Oryza sativa Cytochrome b-c1 complex subunit Rieske, mitochondrial (Os04g0398500)

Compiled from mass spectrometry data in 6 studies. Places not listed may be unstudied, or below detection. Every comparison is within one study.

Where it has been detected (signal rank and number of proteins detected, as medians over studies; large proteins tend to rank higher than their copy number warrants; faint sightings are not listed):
• seed [no. 1100 of 6000 (1 study)]
• shoot [no. 1400 of 4300 (1 study)]
• shoot (Oryza sativa with Rhizoctonia solani) [no. 1500 of 4300 (1 study)]
• leaf [no. 2400 of 7700 (4 studies, 550 to 3600)]
• seedling [no. 2200 of 4200 (1 study)]

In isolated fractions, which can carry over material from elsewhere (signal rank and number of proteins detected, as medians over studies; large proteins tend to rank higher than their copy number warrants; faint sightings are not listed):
• shoot, extracellular vesicles (Oryza sativa with Rhizoctonia solani) [no. 580 of 3300 (1 study)]
• shoot, extracellular vesicles [no. 760 of 3900 (1 study)]

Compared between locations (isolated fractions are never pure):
• seed vs leaf [Oryza sativa]: 1.8× lower (n=3)